AK3 – GTP:AMP phosphotransferase AK3, mitochondrial, Cavia porcellus

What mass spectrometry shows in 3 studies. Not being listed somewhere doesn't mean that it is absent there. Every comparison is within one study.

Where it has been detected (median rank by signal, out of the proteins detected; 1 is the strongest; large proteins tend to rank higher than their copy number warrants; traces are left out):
- choroid: rank 460 of 6700 (1 study)
- sclera: rank 510 of 6100 (1 study)
- cochlea: rank 530 of 1300 (1 study)
- retina: rank 1600 of 6600 (1 study)

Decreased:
- left ventricle free wall of guinea pig hearts; aortic constriction plus isoproterenol heart failure vs sham control: 1.3× (n=4)